**leuC – 3-isopropylmalate dehydratase large subunit in Bacteroides thetaiotaomicron [Q8A6L7]**

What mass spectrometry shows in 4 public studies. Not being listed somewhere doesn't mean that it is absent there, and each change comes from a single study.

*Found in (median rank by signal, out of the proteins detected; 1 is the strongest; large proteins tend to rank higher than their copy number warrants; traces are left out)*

cultured cells (Bacteroides thetaiotaomicron with Agathobacter rectalis) [no. 540 of 2000 (1 study)]
cultured cells [no. 630 of 1900 (4 studies, 220 to 1000)]

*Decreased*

egg-white protein vs glucose as sole carbon source [Bacteroides thetaiotaomicron VPI-5482 cultures in minimal medium]: 2.1× (n=3)
mucin vs glucose as sole carbon source [Bacteroides thetaiotaomicron VPI-5482 cultures in minimal medium]: 2.7× (n=3)
soy protein vs glucose as sole carbon source [Bacteroides thetaiotaomicron VPI-5482 cultures in minimal medium]: 2.1× (n=3)
rokA (glucokinase) deletion vs wild type [whole cells of Bacteroides thetaiotaomicron VPI-5482]: 1.8× (n=5)
rokA deletion in ppGpp0 background vs ppGpp0 alone [whole cells of Bacteroides thetaiotaomicron VPI-5482]: 2.1× (n=6)